**TG 18:2_18:3_20:5**

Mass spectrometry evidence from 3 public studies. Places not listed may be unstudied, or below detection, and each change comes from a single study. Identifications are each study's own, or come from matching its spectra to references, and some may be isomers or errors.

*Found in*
- blood plasma (Mus musculus) | 1 study
- blood serum (Mus musculus) | 1 study
- blood plasma (Rattus norvegicus) | 1 study
- heart (Rattus norvegicus) | 1 study
- kidney (Rattus norvegicus) | 1 study
- liver (Rattus norvegicus) | 1 study